XP_020947723.1 dynamin-1-like protein isoform X8, Sus scrofa

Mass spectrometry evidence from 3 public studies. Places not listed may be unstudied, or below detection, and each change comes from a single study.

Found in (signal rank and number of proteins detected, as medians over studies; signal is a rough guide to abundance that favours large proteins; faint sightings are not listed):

skeletal muscle (thigh); #530 of 1700 (1 study)
skeletal muscle (upper arm); #720 of 1600 (1 study)
skeletal muscle; #940 of 1800 (2 studies, 640 to 1200)
muscle satellite cells; #1500 of 2700 (1 study)